Yersinia pestis Alkyl hydroperoxide reductase C (ahpC)

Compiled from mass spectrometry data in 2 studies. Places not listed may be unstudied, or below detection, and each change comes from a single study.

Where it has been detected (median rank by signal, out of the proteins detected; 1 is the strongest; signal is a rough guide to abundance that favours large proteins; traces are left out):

* cultured cells [#13 of 1600 (1 study)]
* flea proventriculus (Yersinia pestis with Xenopsylla cheopis) [#20 of 1300 (1 study)]

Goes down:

* Yersinia pestis KIM10+ grown in LB broth at 21 °C to mid-exponential phase; hdfR deletion vs wild type, grown at 21 °C: 1.6-fold (n=5)
* Yersinia pestis KIM10+ grown in LB broth at 37 °C to mid-exponential phase; hdfR deletion vs wild type, grown at 37 °C: 1.8-fold (n=5)